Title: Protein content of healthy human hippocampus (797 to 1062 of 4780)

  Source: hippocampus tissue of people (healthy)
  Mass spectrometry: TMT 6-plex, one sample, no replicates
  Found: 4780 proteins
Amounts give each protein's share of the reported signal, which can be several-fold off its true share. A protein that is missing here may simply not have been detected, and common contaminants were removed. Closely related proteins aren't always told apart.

Rank	Gene name	Accession	Share (ppm)
797	ME1	P48163	280
798	CYC1	P08574	280
799	ATP5MG	O75964	280
800	SNTA1	Q13424	280
801	GABARAPL2	P60520	280
802	CAPN1	P07384	280
803	GAD2	Q05329	280
804	CAMK1D	Q8IU85	270
805	IQSEC2	Q5JU85	270
806	ATAD3A	Q9NVI7	270
807	PLCD1	P51178	270
808	MAP1LC3A	Q9H492	270
809	PGLS	O95336	270
810	GJA1	P17302	270
811	FLNC	Q14315	270
812	ARHGAP44	Q17R89	270
813	APOA1	P02647	270
814	AUH	Q13825	270
815	PITRM1	Q5JRX3	270
816	CCDC6	Q16204	270
817	ANXA11	P50995	270
818	SEC31A	O94979	270
819	SGTA	O43765	270
820	AGRN	O00468	270
821	NDUFS8	O00217	270
822	ATP5ME	P56385	270
823	NRXN1	Q9ULB1	270
824	IQSEC1	Q6DN90	260
825	WIPF3	A6NGB9	260
826	AHNAK2	Q8IVF2	260
827	TRAP1	Q12931	260
828	CHCHD3	Q9NX63	260
829	RAB3GAP2	Q9H2M9	260
830	RELCH	Q9P260	260
831	STX12	Q86Y82	260
832	NUMBL	Q9Y6R0	260
833	DNAJC5	Q9H3Z4	260
834	PTPN23	Q9H3S7	260
835	CDK5	Q00535	260
836	XPNPEP1	Q9NQW7	260
837	HNRNPUL2	Q1KMD3	260
838	AHSA1	O95433	260
839	MT3	P25713	260
840	SCCPDH	Q8NBX0	260
841	OGDHL	Q9ULD0	260
842	SHTN1	A0MZ66	260
843	SCAMP5	Q8TAC9	260
844	HSDL2	Q6YN16	250
845	DDX3X	O00571	250
846	KCTD12	Q96CX2	250
847	PCYT2	Q99447	250
848	RPS3	P23396	250
849	CSTB	P04080	250
850	NSFL1C	Q9UNZ2	250
851	NME2	P22392	250
852	P0DOX7	P0DOX7	250
853	G6PD	P11413	250
854	DCTN4	Q9UJW0	250
855	S100B	P04271	250
856	MYO6	Q9UM54	250
857	PSMA7	O14818	250
858	NADK2	Q4G0N4	250
859	PACS1	Q6VY07	250
860	EPN1	Q9Y6I3	250
861	VAT1L	Q9HCJ6	250
862	SCAMP1	O15126	250
863	SHANK2	Q9UPX8	250
864	SYN3	O14994	250
865	NUMA1	Q14980	250
866	RPS12	P25398	250
867	PPFIA2	O75334	250
868	COX6B1	P14854	250
869	VAPB	O95292	250
870	TFG	Q92734	250
871	SORBS1	Q9BX66	250
872	SNX1	Q13596	250
873	EPHA4	P54764	250
874	PAK3	O75914	250
875	AP3M2	P53677	250
876	PLXNA1	Q9UIW2	250
877	SH3GL1	Q99961	250
878	KHSRP	Q92945	250
879	DOCK4	Q8N1I0	250
880	COL1A1	P02452	250
881	TUBA8	Q9NY65	240
882	CLSTN1	O94985	240
883	ALAD	P13716	240
884	PHF24	Q9UPV7	240
885	SLC8A1	P32418	240
886	PPA2	Q9H2U2	240
887	DDX5	P17844	240
888	GNAZ	P19086	240
889	PCSK1N	Q9UHG2	240
890	MCCC2	Q9HCC0	240
891	DHX9	Q08211	240
892	PPM1H	Q9ULR3	240
893	CYB5R3	P00387	240
894	NONO	Q15233	240
895	ERMN	Q8TAM6	240
896	CRKL	P46109	240
897	CDC42	P60953	240
898	ELMO2	Q96JJ3	240
899	GPX1	P07203	240
900	CHGB	P05060	240
901	DLGAP3	O95886	240
902	STAT1	P42224	240
903	ENPP6	Q6UWR7	240
904	CARS1	P49589	240
905	ERLIN2	O94905	240
906	ELOB	Q15370	240
907	AP1B1	Q10567	240
908	SCN2A	Q99250	240
909	CAB39	Q9Y376	240
910	COPS2	P61201	240
911	PTGES2	Q9H7Z7	240
912	NECAP1	Q8NC96	240
913	RAB5B	P61020	240
914	PSMC4	P43686	240
915	PLCL1	Q15111	240
916	NTM	Q9P121	240
917	MYH14	Q7Z406	240
918	COX7A2	P14406	240
919	RDX	P35241	240
920	TOM1L2	Q6ZVM7	240
921	CLIC4	Q9Y696	240
922	NUTF2	P61970	230
923	LHPP	Q9H008	230
924	ETFDH	Q16134	230
925	SH3BGRL2	Q9UJC5	230
926	NDUFS6	O75380	230
927	ANKS1B	Q7Z6G8	230
928	SSBP1	Q04837	230
929	TJP1	Q07157	230
930	STXBP3	O00186	230
931	ISCU	Q9H1K1	230
932	AGAP3	Q96P47	230
933	PAK2	Q13177	230
934	COPS3	Q9UNS2	230
935	HSD17B10	Q99714	230
936	RUVBL2	Q9Y230	230
937	DCTN3	O75935	230
938	FBXO2	Q9UK22	230
939	MT1E	P04732	230
940	COPA	P53621	230
941	PPP2CB	P62714	230
942	GRHPR	Q9UBQ7	230
943	ACAD8	Q9UKU7	230
944	PIP4K2A	P48426	230
945	RAP1B	P61224	230
946	RGS7	P49802	230
947	ACO1	P21399	230
948	TBCB	Q99426	230
949	PTGDS	P41222	230
950	EXOC4	Q96A65	230
951	PPME1	Q9Y570	230
952	COL6A3	P12111	230
953	MAPK8IP3	Q9UPT6	230
954	HIP1R	O75146	230
955	ATXN10	Q9UBB4	230
956	SRSF1	Q07955	230
957	RAB18	Q9NP72	230
958	WDR37	Q9Y2I8	230
959	HIBCH	Q6NVY1	230
960	SPTBN4	Q9H254	220
961	PSMA4	P25789	220
962	ADAP1	O75689	220
963	TXNL1	O43396	220
964	NPTXR	O95502	220
965	BLVRB	P30043	220
966	EPHX1	P07099	220
967	PIP5K1C	O60331	220
968	TXNRD1	Q16881	220
969	PRPS1	P60891	220
970	MYLK	Q15746	220
971	PDIA6	Q15084	220
972	ATP2B3	Q16720	220
973	NDUFA6	P56556	220
974	ARCN1	P48444	220
975	RPS4X	P62701	220
976	GUK1	Q16774	220
977	CRYL1	Q9Y2S2	220
978	BCAP31	P51572	220
979	VAT1	Q99536	220
980	TBC1D24	Q9ULP9	220
981	CLIP1	P30622	220
982	RIMS1	Q86UR5	220
983	CEP170B	Q9Y4F5	220
984	CALU	O43852	220
985	GAS7	O60861	220
986	PSMD3	O43242	220
987	CLASP1	Q7Z460	220
988	RIDA	P52758	220
989	CYRIB	Q9NUQ9	220
990	FYN	P06241	220
991	STUB1	Q9UNE7	220
992	PACSIN2	Q9UNF0	220
993	IGHA1	P01876	220
994	ATP6V1F	Q16864	220
995	BDH1	Q02338	220
996	PSMC6	P62333	220
997	GPM6B	Q13491	220
998	ASRGL1	Q7L266	220
999	NAP1L4	Q99733	220
1000	PRNP	P04156	220
1001	PSMA5	P28066	210
1002	NDRG1	Q92597	210
1003	MYO1D	O94832	210
1004	CAMK2G	Q13555	210
1005	CAPRIN1	Q14444	210
1006	CSE1L	P55060	210
1007	NBEA	Q8NFP9	210
1008	RPLP2	P05387	210
1009	HNRNPH1	P31943	210
1010	COX7C	P15954	210
1011	FAHD2A	Q96GK7	210
1012	MTCL3	Q5TF21	210
1013	TOLLIP	Q9H0E2	210
1014	MYL6	P60660	210
1015	HDLBP	Q00341	210
1016	TRIM3	O75382	210
1017	CHMP4B	Q9H444	210
1018	C1QBP	Q07021	210
1019	COX6C	P09669	210
1020	GNL1	P36915	210
1021	EXOC7	Q9UPT5	210
1022	SNX12	Q9UMY4	210
1023	APPL1	Q9UKG1	210
1024	RUVBL1	Q9Y265	210
1025	PRKDC	P78527	210
1026	SNX2	O60749	210
1027	APEH	P13798	210
1028	FARSA	Q9Y285	210
1029	FTL	P02792	210
1030	AFDN	P55196	210
1031	RALB	P11234	210
1032	YKT6	O15498	210
1033	TJP2	Q9UDY2	210
1034	TBCA	O75347	210
1035	ENSA	O43768	210
1036	COX7A2L	O14548	210
1037	PTPA	Q15257	210
1038	RAP1GAP	P47736	210
1039	KIF3A	Q9Y496	200
1040	MAP2K4	P45985	200
1041	VARS1	P26640	200
1042	PSMA3	P25788	200
1043	CUL2	Q13617	200
1044	PCBP1	Q15365	200
1045	CPNE5	Q9HCH3	200
1046	PSIP1	O75475	200
1047	SSB	P05455	200
1048	CAMSAP3	Q9P1Y5	200
1049	SNX5	Q9Y5X3	200
1050	WASL	O00401	200
1051	NDUFAB1	O14561	200
1052	RAB8B	Q92930	200
1053	MPI	P34949	200
1054	PSMD11	O00231	200
1055	SEPTIN6	Q14141	200
1056	OAT	P04181	200
1057	MT-CO2	P00403	200
1058	AP1M1	Q9BXS5	200
1059	ATP6V1D	Q9Y5K8	200
1060	CPNE3	O75131	200
1061	MT-ATP8	P03928	200
1062	ABI1	Q8IZP0	200